**Platelet-activating factor receptor (PTAFR) in Homo sapiens [P25105]**

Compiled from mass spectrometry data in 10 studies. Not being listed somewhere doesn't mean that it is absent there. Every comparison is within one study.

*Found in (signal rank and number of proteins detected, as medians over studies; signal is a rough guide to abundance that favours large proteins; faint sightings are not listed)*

iPSC-derived macrophages | no. 2000 of 9100 (1 study)
neutrophils | no. 2000 of 3200 (1 study)
blood neutrophils | no. 2400 of 4300 (4 studies, 2000 to 3500)
monocyte-derived macrophages | no. 3600 of 5800 (1 study)

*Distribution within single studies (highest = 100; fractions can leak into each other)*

COG-LL-356h cells 100, CCRF-SB cells 83, LC4-1 cells 17, MOLT-3 cells 15, down to NALM-16 cells 8

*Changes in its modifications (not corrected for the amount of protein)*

S339 phosphorylation (P25105): human BL-2 Burkitt lymphoma cells; 30 min anti-IgM stimulation vs unstimulated, both with DMSO solvent: 1.6x higher (n=2)
T321 phosphorylation (P25105): washed blood platelets from healthy adult volunteers; CRP-XL (10 µg/ml, 5 min) vs resting: 1.7x higher (n=5)
T322 phosphorylation (P25105): washed blood platelets from healthy adult volunteers; CRP-XL (10 µg/ml, 5 min) vs resting: 2x higher (n=5)
T326 phosphorylation (P25105): washed blood platelets from healthy adult volunteers; CRP-XL (10 µg/ml, 5 min) vs resting: 1.7x higher (n=5)